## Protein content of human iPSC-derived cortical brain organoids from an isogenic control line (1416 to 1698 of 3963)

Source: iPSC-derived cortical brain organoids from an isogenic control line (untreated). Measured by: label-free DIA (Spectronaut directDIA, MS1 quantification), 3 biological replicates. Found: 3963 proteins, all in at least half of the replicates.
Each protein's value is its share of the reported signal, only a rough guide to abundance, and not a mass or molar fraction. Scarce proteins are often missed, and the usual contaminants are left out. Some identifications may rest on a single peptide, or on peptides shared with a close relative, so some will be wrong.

| rank | gene name | accession | description | amount (ppm) | found in |
| --- | --- | --- | --- | --- | --- |
| 1416 | QARS1 | P47897 | Glutamine--tRNA ligase | 78 | 3/3 |
| 1417 | SGSH | P51688 | N-sulphoglucosamine sulphohydrolase | 78 | 3/3 |
| 1418 | CISD1 | Q9NZ45 | CDGSH iron-sulfur domain-containing protein 1 | 78 | 3/3 |
| 1419 | DBT | P11182 | Lipoamide acyltransferase component of branched-chain alpha-keto acid dehydrogenase complex, mitochondrial | 78 | 3/3 |
| 1420 | ACIN1 | Q9UKV3 | Apoptotic chromatin condensation inducer in the nucleus | 78 | 3/3 |
| 1421 | CFAP99 | D6REC4 | Cilia- and flagella-associated protein 99 | 77 | 3/3 |
| 1422 | SUGP2 | Q8IX01 | SURP and G-patch domain-containing protein 2 | 77 | 3/3 |
| 1423 | AARSD1 | Q9BTE6 | Alanyl-tRNA editing protein Aarsd1 | 77 | 3/3 |
| 1424 | PDCD5 | O14737 | Programmed cell death protein 5 | 77 | 3/3 |
| 1425 | SLC2A1 | P11166 | Solute carrier family 2, facilitated glucose transporter member 1 | 77 | 3/3 |
| 1426 | MOB1B/MOB1A | Q7L9L4 | MOB kinase activator 1B | 77 | 3/3 |
| 1427 | MTCL3 | Q5TF21 | Microtubule cross-linking factor 3 | 77 | 3/3 |
| 1428 | PLAA | Q9Y263 | Phospholipase A-2-activating protein | 77 | 3/3 |
| 1429 | SV2A | Q7L0J3 | Synaptic vesicle glycoprotein 2A | 77 | 3/3 |
| 1430 | BCAP31 | P51572 | B-cell receptor-associated protein 31 | 77 | 3/3 |
| 1431 | BAX | Q07812 | Apoptosis regulator BAX | 77 | 3/3 |
| 1432 | UBLCP1 | Q8WVY7 | Ubiquitin-like domain-containing CTD phosphatase 1 | 77 | 3/3 |
| 1433 | AK2 | P54819 | Adenylate kinase 2, mitochondrial | 76 | 3/3 |
| 1434 | STAT3 | P40763 | Signal transducer and activator of transcription 3 | 76 | 3/3 |
| 1435 | EDC4 | Q6P2E9 | Enhancer of mRNA-decapping protein 4 | 76 | 3/3 |
| 1436 | SHTN1 | A0MZ66 | Shootin-1 | 76 | 3/3 |
| 1437 | CHMP3 | Q9Y3E7 | Charged multivesicular body protein 3 | 76 | 3/3 |
| 1438 | GAR1 | Q9NY12 | H/ACA ribonucleoprotein complex subunit 1 | 76 | 3/3 |
| 1439 | NOVA2 | Q9UNW9 | RNA-binding protein Nova-2 | 76 | 3/3 |
| 1440 | CARM1 | Q86X55 | Histone-arginine methyltransferase CARM1 | 76 | 3/3 |
| 1441 | NDUFB3 | O43676 | NADH dehydrogenase [ubiquinone] 1 beta subcomplex subunit 3 | 76 | 3/3 |
| 1442 | ANK2 | Q01484 | Ankyrin-2 | 76 | 3/3 |
| 1443 | SRGAP3 | O43295 | SLIT-ROBO Rho GTPase-activating protein 3 | 76 | 3/3 |
| 1444 | CASK | O14936 | Peripheral plasma membrane protein CASK | 76 | 3/3 |
| 1445 | DAZAP1 | Q96EP5 | DAZ-associated protein 1 | 76 | 3/3 |
| 1446 | LAMTOR3 | Q9UHA4 | Ragulator complex protein LAMTOR3 | 76 | 3/3 |
| 1447 | EIF1AX | P47813 | Eukaryotic translation initiation factor 1A, X-chromosomal | 76 | 3/3 |
| 1448 | SUCLG1 | P53597 | Succinate--CoA ligase [ADP/GDP-forming] subunit alpha, mitochondrial | 76 | 3/3 |
| 1449 | API5 | Q9BZZ5 | Apoptosis inhibitor 5 | 76 | 3/3 |
| 1450 | PTBP1 | P26599 | Polypyrimidine tract-binding protein 1 | 76 | 3/3 |
| 1451 | CHMP2A | O43633 | Charged multivesicular body protein 2a | 76 | 3/3 |
| 1452 | S100A6 | P06703 | Protein S100-A6 | 75 | 3/3 |
| 1453 | PRMT2 | P55345 | Protein arginine N-methyltransferase 2 | 75 | 3/3 |
| 1454 | MT-ND5 | P03915 | NADH-ubiquinone oxidoreductase chain 5 | 75 | 3/3 |
| 1455 | DDX18 | Q9NVP1 | ATP-dependent RNA helicase DDX18 | 75 | 3/3 |
| 1456 | EFNB3 | Q15768 | Ephrin-B3 | 75 | 3/3 |
| 1457 | ANP32B | Q92688 | Acidic leucine-rich nuclear phosphoprotein 32 family member B | 75 | 3/3 |
| 1458 | ANKFY1 | Q9P2R3 | Rabankyrin-5 | 75 | 3/3 |
| 1459 | GLUL | P15104 | Glutamine synthetase | 75 | 3/3 |
| 1460 | CAPN1 | P07384 | Calpain-1 catalytic subunit | 75 | 3/3 |
| 1461 | XPOT | O43592 | Exportin-T | 75 | 3/3 |
| 1462 | SYP | P08247 | Synaptophysin | 75 | 3/3 |
| 1463 | PRUNE1 | Q86TP1 | Exopolyphosphatase PRUNE1 | 75 | 3/3 |
| 1464 | CTNND1 | O60716 | Catenin delta-1 | 75 | 3/3 |
| 1465 | ERC1 | Q8IUD2 | ELKS/Rab6-interacting/CAST family member 1 | 75 | 3/3 |
| 1466 | PRPSAP2 | O60256 | Phosphoribosyl pyrophosphate synthase-associated protein 2 | 75 | 3/3 |
| 1467 | CFH | P08603 | Complement factor H | 74 | 3/3 |
| 1468 | HDLBP | Q00341 | Vigilin | 74 | 3/3 |
| 1469 | CZIB | Q9NWV4 | CXXC motif containing zinc binding protein | 74 | 3/3 |
| 1470 | PPP2R5E | Q16537 | Serine/threonine-protein phosphatase 2A 56 kDa regulatory subunit epsilon isoform | 74 | 3/3 |
| 1471 | ABRACL | Q9P1F3 | Costars family protein ABRACL | 74 | 3/3 |
| 1472 | KIF1A | Q12756 | Kinesin-like protein KIF1A | 74 | 3/3 |
| 1473 | PREP | P48147 | Prolyl endopeptidase | 74 | 3/3 |
| 1474 | PAIP1 | Q9H074 | Polyadenylate-binding protein-interacting protein 1 | 74 | 3/3 |
| 1475 | KPNA4 | O00629 | Importin subunit alpha-3 | 74 | 3/3 |
| 1476 | SFXN5 | Q8TD22 | Sideroflexin-5 | 74 | 3/3 |
| 1477 | HSDL2 | Q6YN16 | Hydroxysteroid dehydrogenase-like protein 2 | 74 | 3/3 |
| 1478 | NDRG3 | Q9UGV2 | Protein NDRG3 | 74 | 3/3 |
| 1479 | SEC61A1 | P61619 | Protein transport protein Sec61 subunit alpha isoform 1 | 74 | 3/3 |
| 1480 | DNAJA2 | O60884 | DnaJ homolog subfamily A member 2 | 74 | 3/3 |
| 1481 | HARS2 | P49590 | Histidine--tRNA ligase, mitochondrial | 74 | 3/3 |
| 1482 | MCM2 | P49736 | DNA replication licensing factor MCM2 | 74 | 3/3 |
| 1483 | COPS2 | P61201 | COP9 signalosome complex subunit 2 | 74 | 3/3 |
| 1484 | MCM7 | P33993 | DNA replication licensing factor MCM7 | 74 | 3/3 |
| 1485 | SEC23A | Q15436 | Protein transport protein Sec23A | 74 | 3/3 |
| 1486 | TXN2 | Q99757 | Thioredoxin, mitochondrial | 74 | 3/3 |
| 1487 | MYL6B | P14649 | Myosin light chain 6B | 73 | 3/3 |
| 1488 | SH3GLB1 | Q9Y371 | Endophilin-B1 | 73 | 3/3 |
| 1489 | SCP2 | P22307 | Sterol carrier protein 2 | 73 | 3/3 |
| 1490 | MTPN | P58546 | Myotrophin | 73 | 3/3 |
| 1491 | AGT | P01019 | Angiotensinogen | 73 | 3/3 |
| 1492 | PNN | Q9H307 | Pinin | 73 | 3/3 |
| 1493 | TTC9C | Q8N5M4 | Tetratricopeptide repeat protein 9C | 73 | 3/3 |
| 1494 | NDUFB4 | O95168 | NADH dehydrogenase [ubiquinone] 1 beta subcomplex subunit 4 | 73 | 3/3 |
| 1495 | G6PD | P11413 | Glucose-6-phosphate 1-dehydrogenase | 73 | 3/3 |
| 1496 | PTGR1 | Q14914 | Prostaglandin reductase 1 | 73 | 3/3 |
| 1497 | RPA2 | P15927 | Replication protein A 32 kDa subunit | 73 | 3/3 |
| 1498 | SCAMP1 | O15126 | Secretory carrier-associated membrane protein 1 | 73 | 3/3 |
| 1499 | OSTC | Q9NRP0 | Oligosaccharyltransferase complex subunit OSTC | 73 | 3/3 |
| 1500 | ELAC2 | Q9BQ52 | Zinc phosphodiesterase ELAC protein 2 | 73 | 3/3 |
| 1501 | NAPB | Q9H115 | Beta-soluble NSF attachment protein | 73 | 3/3 |
| 1502 | SDHD | O14521 | Succinate dehydrogenase [ubiquinone] cytochrome b small subunit, mitochondrial | 73 | 3/3 |
| 1503 | MTDH | Q86UE4 | Protein LYRIC | 73 | 3/3 |
| 1504 | TTYH1 | Q9H313 | Protein tweety homolog 1 | 73 | 3/3 |
| 1505 | PEX14 | O75381 | Peroxisomal membrane protein PEX14 | 73 | 3/3 |
| 1506 | INKA1 | Q96EL1 | PAK4-inhibitor INKA1 | 73 | 3/3 |
| 1507 | CHCHD3 | Q9NX63 | MICOS complex subunit MIC19 | 73 | 3/3 |
| 1508 | CADPS | Q9ULU8 | Calcium-dependent secretion activator 1 | 73 | 3/3 |
| 1509 | KLC2 | Q9H0B6 | Kinesin light chain 2 | 73 | 3/3 |
| 1510 | ADK | P55263 | Adenosine kinase | 73 | 3/3 |
| 1511 | U2SURP | O15042 | U2 snRNP-associated SURP motif-containing protein | 72 | 3/3 |
| 1512 | RAP2A | P10114 | Ras-related protein Rap-2a | 72 | 3/3 |
| 1513 | DNM1 | Q05193 | Dynamin-1 | 72 | 3/3 |
| 1514 | PPIL4 | Q8WUA2 | Peptidyl-prolyl cis-trans isomerase-like 4 | 72 | 3/3 |
| 1515 | PDHX | O00330 | Pyruvate dehydrogenase protein X component, mitochondrial | 72 | 3/3 |
| 1516 | WDR82 | Q6UXN9 | WD repeat-containing protein 82 | 72 | 3/3 |
| 1517 | TMEM11 | P17152 | Transmembrane protein 11, mitochondrial | 72 | 3/3 |
| 1518 | GYG1 | P46976 | Glycogenin-1 | 72 | 3/3 |
| 1519 | PHC2 | Q8IXK0 | Polyhomeotic-like protein 2 | 72 | 3/3 |
| 1520 | SYPL1 | Q16563 | Synaptophysin-like protein 1 | 72 | 3/3 |
| 1521 | UBQLN2 | Q9UHD9 | Ubiquilin-2 | 72 | 3/3 |
| 1522 | PLGRKT | Q9HBL7 | Plasminogen receptor (KT) | 72 | 3/3 |
| 1523 | WNT7B | P56706 | Protein Wnt-7b | 72 | 3/3 |
| 1524 | CLASP1 | Q7Z460 | CLIP-associating protein 1 | 72 | 3/3 |
| 1525 | PLCD1 | P51178 | 1-phosphatidylinositol 4,5-bisphosphate phosphodiesterase delta-1 | 71 | 3/3 |
| 1526 | SART3 | Q15020 | Spliceosome associated factor 3, U4/U6 recycling protein | 71 | 3/3 |
| 1527 | PSME3 | P61289 | Proteasome activator complex subunit 3 | 71 | 3/3 |
| 1528 | PPM1B | O75688 | Protein phosphatase 1B | 71 | 3/3 |
| 1529 | FN3K | Q9H479 | Fructosamine-3-kinase | 71 | 3/3 |
| 1530 | RANGAP1 | P46060 | Ran GTPase-activating protein 1 | 71 | 3/3 |
| 1531 | DIS3 | Q9Y2L1 | Exosome complex exonuclease RRP44 | 71 | 3/3 |
| 1532 | STAM2 | O75886 | Signal transducing adapter molecule 2 | 71 | 3/3 |
| 1533 | SAMM50 | Q9Y512 | Sorting and assembly machinery component 50 homolog | 71 | 3/3 |
| 1534 | CCS | O14618 | Copper chaperone for superoxide dismutase | 71 | 3/3 |
| 1535 | NTPCR | Q9BSD7 | Cancer-related nucleoside-triphosphatase | 71 | 3/3 |
| 1536 | MSI2 | Q96DH6 | RNA-binding protein Musashi homolog 2 | 71 | 3/3 |
| 1537 | PGAM5 | Q96HS1 | Serine/threonine-protein phosphatase PGAM5, mitochondrial | 71 | 3/3 |
| 1538 | IER3IP1 | Q9Y5U9 | Immediate early response 3-interacting protein 1 | 71 | 3/3 |
| 1539 | SMU1 | Q2TAY7 | WD40 repeat-containing protein SMU1 | 71 | 3/3 |
| 1540 | EMC7 | Q9NPA0 | Endoplasmic reticulum membrane protein complex subunit 7 | 71 | 3/3 |
| 1541 | CDH2 | P19022 | Cadherin-2 | 71 | 3/3 |
| 1542 | PCCA | P05165 | Propionyl-CoA carboxylase alpha chain, mitochondrial | 70 | 3/3 |
| 1543 | RIC8A | Q9NPQ8 | Chaperone Ric-8A | 70 | 3/3 |
| 1544 | ACADM | P11310 | Medium-chain specific acyl-CoA dehydrogenase, mitochondrial | 70 | 3/3 |
| 1545 | PRPF6 | O94906 | Pre-mRNA-processing factor 6 | 70 | 3/3 |
| 1546 | PGM3 | O95394 | Phosphoacetylglucosamine mutase | 70 | 3/3 |
| 1547 | LTA4H | P09960 | Leukotriene A-4 hydrolase | 70 | 3/3 |
| 1548 | UBA3 | Q8TBC4 | NEDD8-activating enzyme E1 catalytic subunit | 70 | 3/3 |
| 1549 | SEC24C | P53992 | Protein transport protein Sec24C | 70 | 3/3 |
| 1550 | CACNA2D1 | P54289 | Voltage-dependent calcium channel subunit alpha-2/delta-1 | 70 | 3/3 |
| 1551 | DDX21 | Q9NR30 | Nucleolar RNA helicase 2 | 70 | 3/3 |
| 1552 | GCA | P28676 | Grancalcin | 70 | 3/3 |
| 1553 | AP1S1 | P61966 | AP-1 complex subunit sigma-1A | 70 | 3/3 |
| 1554 | NUDT16L1 | Q9BRJ7 | Tudor-interacting repair regulator protein | 69 | 3/3 |
| 1555 | WDR77 | Q9BQA1 | Methylosome protein WDR77 | 69 | 3/3 |
| 1556 | HINT3 | Q9NQE9 | Adenosine 5'-monophosphoramidase HINT3 | 69 | 3/3 |
| 1557 | CAMK2D | Q13557 | Calcium/calmodulin-dependent protein kinase type II subunit delta | 69 | 3/3 |
| 1558 | NCS1 | P62166 | Neuronal calcium sensor 1 | 69 | 3/3 |
| 1559 | VPS4A | Q9UN37 | Vacuolar protein sorting-associated protein 4A | 69 | 3/3 |
| 1560 | NDUFA5 | Q16718 | NADH dehydrogenase [ubiquinone] 1 alpha subcomplex subunit 5 | 69 | 3/3 |
| 1561 | MAGED2 | Q9UNF1 | Melanoma-associated antigen D2 | 69 | 3/3 |
| 1562 | ACLY | P53396 | ATP-citrate synthase | 69 | 3/3 |
| 1563 | SBDS | Q9Y3A5 | Ribosome maturation protein SBDS | 69 | 3/3 |
| 1564 | IPO4 | Q8TEX9 | Importin-4 | 69 | 3/3 |
| 1565 | SLC1A4 | P43007 | Neutral amino acid transporter A | 69 | 3/3 |
| 1566 | PRRT2 | Q7Z6L0 | Proline-rich transmembrane protein 2 | 69 | 3/3 |
| 1567 | EI24 | O14681 | Etoposide-induced protein 2.4 homolog | 69 | 3/3 |
| 1568 | DPY19L1 | Q2PZI1 | Protein C-mannosyl-transferase DPY19L1 | 69 | 3/3 |
| 1569 | VAT1L | Q9HCJ6 | Synaptic vesicle membrane protein VAT-1 homolog-like | 68 | 3/3 |
| 1570 | POU3F3/POU3F2/POU5F1/… | P20264 | POU domain, class 3, transcription factor 3 | 68 | 3/3 |
| 1571 | STAU2 | Q9NUL3 | Double-stranded RNA-binding protein Staufen homolog 2 | 68 | 3/3 |
| 1572 | CCAR1 | Q8IX12 | Cell division cycle and apoptosis regulator protein 1 | 68 | 3/3 |
| 1573 | CORO1A | P31146 | Coronin-1A | 68 | 3/3 |
| 1574 | CAB39 | Q9Y376 | Calcium-binding protein 39 | 68 | 3/3 |
| 1575 | PPM1A | P35813 | Protein phosphatase 1A | 68 | 3/3 |
| 1576 | GPM6B | Q13491 | Neuronal membrane glycoprotein M6-b | 68 | 3/3 |
| 1577 | EIF3M | Q7L2H7 | Eukaryotic translation initiation factor 3 subunit M | 68 | 3/3 |
| 1578 | TPPP | O94811 | Tubulin polymerization-promoting protein | 68 | 3/3 |
| 1579 | FEN1 | P39748 | Flap endonuclease 1 | 68 | 3/3 |
| 1580 | COPS4 | Q9BT78 | COP9 signalosome complex subunit 4 | 68 | 3/3 |
| 1581 | COX7A2 | P14406 | Cytochrome c oxidase subunit 7A2, mitochondrial | 68 | 3/3 |
| 1582 | DIP2C | Q9Y2E4 | Disco-interacting protein 2 homolog C | 68 | 3/3 |
| 1583 | PLPP3 | O14495 | Phospholipid phosphatase 3 | 67 | 3/3 |
| 1584 | IFT27 | Q9BW83 | Intraflagellar transport protein 27 homolog | 67 | 3/3 |
| 1585 | NEDD4L | Q96PU5 | E3 ubiquitin-protein ligase NEDD4-like | 67 | 3/3 |
| 1586 | PPIH | O43447 | Peptidyl-prolyl cis-trans isomerase H | 67 | 3/3 |
| 1587 | PRKAG1 | P54619 | 5'-AMP-activated protein kinase subunit gamma-1 | 67 | 3/3 |
| 1588 | ARMC6 | Q6NXE6 | Armadillo repeat-containing protein 6 | 67 | 3/3 |
| 1589 | SYNGR1 | O43759 | Synaptogyrin-1 | 67 | 3/3 |
| 1590 | VKORC1L1 | Q8N0U8 | Vitamin K epoxide reductase complex subunit 1-like protein 1 | 67 | 3/3 |
| 1591 | RAP1GAP | P47736 | Rap1 GTPase-activating protein 1 | 67 | 3/3 |
| 1592 | SUCLG2 | Q96I99 | Succinate--CoA ligase [GDP-forming] subunit beta, mitochondrial | 67 | 3/3 |
| 1593 | DYNLT1 | P63172 | Dynein light chain Tctex-type 1 | 67 | 3/3 |
| 1594 | TUBG1 | P23258 | Tubulin gamma-1 chain | 67 | 3/3 |
| 1595 | DNM3 | Q9UQ16 | Dynamin-3 | 67 | 3/3 |
| 1596 | SEPHS1 | P49903 | Selenide, water dikinase 1 | 67 | 3/3 |
| 1597 | CTPS2 | Q9NRF8 | CTP synthase 2 | 67 | 3/3 |
| 1598 | EDF1 | O60869 | Endothelial differentiation-related factor 1 | 67 | 3/3 |
| 1599 | ACSL3 | O95573 | Fatty acid CoA ligase Acsl3 | 66 | 3/3 |
| 1600 | AHCYL2 | Q96HN2 | Adenosylhomocysteinase 3 | 66 | 3/3 |
| 1601 | GFAP | P14136 | Glial fibrillary acidic protein | 66 | 3/3 |
| 1602 | CLIC4 | Q9Y696 | Chloride intracellular channel protein 4 | 66 | 3/3 |
| 1603 | PBDC1 | Q9BVG4 | Protein PBDC1 | 66 | 3/3 |
| 1604 | SRP68 | Q9UHB9 | Signal recognition particle subunit SRP68 | 66 | 3/3 |
| 1605 | OAT | P04181 | Ornithine aminotransferase, mitochondrial | 66 | 3/3 |
| 1606 | PPP1R9B | Q96SB3 | Neurabin-2 | 66 | 3/3 |
| 1607 | MAP2K2 | P36507 | Dual specificity mitogen-activated protein kinase kinase 2 | 66 | 3/3 |
| 1608 | EPN1 | Q9Y6I3 | Epsin-1 | 66 | 3/3 |
| 1609 | LYPLAL1 | Q5VWZ2 | Lysophospholipase-like protein 1 | 66 | 3/3 |
| 1610 | SGPL1 | O95470 | Sphingosine-1-phosphate lyase 1 | 65 | 3/3 |
| 1611 | H3-3A | P84243 | Histone H3.3 | 65 | 3/3 |
| 1612 | OXSR1 | O95747 | Serine/threonine-protein kinase OSR1 | 65 | 3/3 |
| 1613 | GRB2 | P62993 | Growth factor receptor-bound protein 2 | 65 | 3/3 |
| 1614 | PON2 | Q15165 | Serum paraoxonase/arylesterase 2 | 65 | 3/3 |
| 1615 | TM7SF2 | O76062 | Delta(14)-sterol reductase TM7SF2 | 65 | 3/3 |
| 1616 | DHCR7 | Q9UBM7 | 7-dehydrocholesterol reductase | 65 | 3/3 |
| 1617 | EIF3E | P60228 | Eukaryotic translation initiation factor 3 subunit E | 65 | 3/3 |
| 1618 | UMPS | P11172 | Uridine 5'-monophosphate synthase | 65 | 3/3 |
| 1619 | TERF2IP | Q9NYB0 | Telomeric repeat-binding factor 2-interacting protein 1 | 65 | 3/3 |
| 1620 | GABARAPL2 | P60520 | Gamma-aminobutyric acid receptor-associated protein-like 2 | 65 | 3/3 |
| 1621 | SDHB | P21912 | Succinate dehydrogenase [ubiquinone] iron-sulfur subunit, mitochondrial | 64 | 3/3 |
| 1622 | RABL2A/RABL2B | Q9UBK7 | Rab-like protein 2A | 64 | 3/3 |
| 1623 | EHD1 | Q9H4M9 | EH domain-containing protein 1 | 64 | 3/3 |
| 1624 | LGALSL | Q3ZCW2 | Galectin-related protein | 64 | 3/3 |
| 1625 | LMO7 | Q8WWI1 | LIM domain only protein 7 | 64 | 3/3 |
| 1626 | STX12 | Q86Y82 | Syntaxin-12 | 64 | 3/3 |
| 1627 | UTP6 | Q9NYH9 | U3 small nucleolar RNA-associated protein 6 homolog | 64 | 2/3 |
| 1628 | GNB4 | Q9HAV0 | Guanine nucleotide-binding protein subunit beta-4 | 64 | 3/3 |
| 1629 | ERI3 | O43414 | ERI1 exoribonuclease 3 | 64 | 3/3 |
| 1630 | PEX11B | O96011 | Peroxisomal membrane protein 11B | 64 | 3/3 |
| 1631 | CUL2 | Q13617 | Cullin-2 | 64 | 3/3 |
| 1632 | ABCF1 | Q8NE71 | ATP-binding cassette sub-family F member 1 | 64 | 3/3 |
| 1633 | SNX6 | Q9UNH7 | Sorting nexin-6 | 64 | 3/3 |
| 1634 | UCHL5 | Q9Y5K5 | Ubiquitin carboxyl-terminal hydrolase isozyme L5 | 64 | 3/3 |
| 1635 | ARF5 | P84085 | ADP-ribosylation factor 5 | 64 | 3/3 |
| 1636 | RPA3 | P35244 | Replication protein A 14 kDa subunit | 64 | 3/3 |
| 1637 | FKBP8 | Q14318 | Peptidyl-prolyl cis-trans isomerase FKBP8 | 64 | 3/3 |
| 1638 | TPR | P12270 | Nucleoprotein TPR | 64 | 3/3 |
| 1639 | RBM12B | Q8IXT5 | RNA-binding protein 12B | 64 | 3/3 |
| 1640 | AP3M1 | Q9Y2T2 | AP-3 complex subunit mu-1 | 64 | 3/3 |
| 1641 | TMEM245 | Q9H330 | Transmembrane protein 245 | 64 | 3/3 |
| 1642 | BANF1 | O75531 | Barrier-to-autointegration factor | 64 | 3/3 |
| 1643 | DBNL | Q9UJU6 | Drebrin-like protein | 64 | 3/3 |
| 1644 | TMED2 | Q15363 | Transmembrane emp24 domain-containing protein 2 | 63 | 3/3 |
| 1645 | TUSC3 | Q13454 | Dolichyl-diphosphooligosaccharide--protein glycosyltransferase subunit TUSC3 | 63 | 3/3 |
| 1646 | KHDRBS3 | O75525 | KH domain-containing, RNA-binding, signal transduction-associated protein 3 | 63 | 3/3 |
| 1647 | SPAG9 | O60271 | C-Jun-amino-terminal kinase-interacting protein 4 | 63 | 3/3 |
| 1648 | LSM6 | P62312 | U6 snRNA-associated Sm-like protein LSm6 | 63 | 3/3 |
| 1649 | ATP6V1F | Q16864 | V-type proton ATPase subunit F | 63 | 3/3 |
| 1650 | GATD1 | Q8NB37 | Glutamine amidotransferase-like class 1 domain-containing protein 1 | 63 | 3/3 |
| 1651 | SKIC8 | Q9GZS3 | Superkiller complex protein 8 | 63 | 3/3 |
| 1652 | SLC25A13 | Q9UJS0 | Electrogenic aspartate/glutamate antiporter SLC25A13, mitochondrial | 63 | 3/3 |
| 1653 | NLN | Q9BYT8 | Neurolysin, mitochondrial | 63 | 3/3 |
| 1654 | UBE2E3 | Q969T4 | Ubiquitin-conjugating enzyme E2 E3 | 63 | 3/3 |
| 1655 | TFRC | P02786 | Transferrin receptor protein 1 | 63 | 3/3 |
| 1656 | NNAT | Q16517 | Neuronatin | 63 | 3/3 |
| 1657 | AUP1 | Q9Y679 | Lipid droplet-regulating VLDL assembly factor AUP1 | 63 | 3/3 |
| 1658 | THY1 | P04216 | Thy-1 membrane glycoprotein | 63 | 3/3 |
| 1659 | SDSL | Q96GA7 | Serine dehydratase-like | 63 | 3/3 |
| 1660 | SCRN3 | Q0VDG4 | Secernin-3 | 63 | 3/3 |
| 1661 | USP36 | Q9P275 | Ubiquitin carboxyl-terminal hydrolase 36 | 63 | 2/3 |
| 1662 | MSH6 | P52701 | DNA mismatch repair protein Msh6 | 63 | 3/3 |
| 1663 | XPO7 | Q9UIA9 | Exportin-7 | 63 | 3/3 |
| 1664 | CTPS1 | P17812 | CTP synthase 1 | 63 | 3/3 |
| 1665 | MICU3 | Q86XE3 | Calcium uptake protein 3, mitochondrial | 63 | 3/3 |
| 1666 | TTLL12 | Q14166 | Tubulin--tyrosine ligase-like protein 12 | 62 | 3/3 |
| 1667 | MAP2K6 | P52564 | Dual specificity mitogen-activated protein kinase kinase 6 | 62 | 3/3 |
| 1668 | METAP1 | P53582 | Methionine aminopeptidase 1 | 62 | 3/3 |
| 1669 | SMC3 | Q9UQE7 | Structural maintenance of chromosomes protein 3 | 62 | 3/3 |
| 1670 | PURA | Q00577 | Transcriptional activator protein Pur-alpha | 62 | 3/3 |
| 1671 | ATP6V1D | Q9Y5K8 | V-type proton ATPase subunit D | 62 | 3/3 |
| 1672 | CSNK1E | P49674 | Casein kinase I isoform epsilon | 62 | 3/3 |
| 1673 | STX7 | O15400 | Syntaxin-7 | 62 | 3/3 |
| 1674 | MFAP2 | P55001 | Microfibrillar-associated protein 2 | 62 | 3/3 |
| 1675 | DNAJC8 | O75937 | DnaJ homolog subfamily C member 8 | 62 | 3/3 |
| 1676 | YIF1B | Q5BJH7 | Protein YIF1B | 62 | 3/3 |
| 1677 | EXOSC7 | Q15024 | Exosome complex component RRP42 | 62 | 3/3 |
| 1678 | PTPRF | P10586 | Receptor-type tyrosine-protein phosphatase F | 62 | 3/3 |
| 1679 | PDK1 | Q15118 | [Pyruvate dehydrogenase (acetyl-transferring)] kinase isozyme 1, mitochondrial | 62 | 3/3 |
| 1680 | TFCP2/UBP1 | Q12800 | Alpha-globin transcription factor CP2 | 61 | 3/3 |
| 1681 | PPCS | Q9HAB8 | Phosphopantothenate--cysteine ligase | 61 | 3/3 |
| 1682 | PCYOX1L | Q8NBM8 | Prenylcysteine oxidase 1-like | 61 | 3/3 |
| 1683 | EMC8 | O43402 | ER membrane protein complex subunit 8 | 61 | 3/3 |
| 1684 | PDXK | O00764 | Pyridoxal kinase | 61 | 3/3 |
| 1685 | IGSF3 | O75054 | Immunoglobulin superfamily member 3 | 61 | 3/3 |
| 1686 | NDUFAB1 | O14561 | Acyl carrier protein, mitochondrial | 61 | 3/3 |
| 1687 | GHITM | Q9H3K2 | Growth hormone-inducible transmembrane protein | 61 | 3/3 |
| 1688 | RBMXL1 | Q96E39 | RNA binding motif protein, X-linked-like-1 | 61 | 3/3 |
| 1689 | VPS33B | Q9H267 | Vacuolar protein sorting-associated protein 33B | 61 | 3/3 |
| 1690 | USP9X | Q93008 | Ubiquitin carboxyl-terminal hydrolase 9X | 61 | 3/3 |
| 1691 | DCTN4 | Q9UJW0 | Dynactin subunit 4 | 61 | 3/3 |
| 1692 | CSDE1 | O75534 | Cold shock domain-containing protein E1 | 61 | 3/3 |
| 1693 | RPL32 | P62910 | Large ribosomal subunit protein eL32 | 61 | 3/3 |
| 1694 | NUP98 | P52948 | Nuclear pore complex protein Nup98-Nup96 | 61 | 3/3 |
| 1695 | FSD1 | Q9BTV5 | Fibronectin type III and SPRY domain-containing protein 1 | 61 | 3/3 |
| 1696 | CUL3 | Q13618 | Cullin-3 | 61 | 3/3 |
| 1697 | FBLL1 | A6NHQ2 | RNA 2'-O-methyltransferase FBLL1 | 61 | 3/3 |
| 1698 | DRG1 | Q9Y295 | Developmentally-regulated GTP-binding protein 1 | 61 | 3/3 |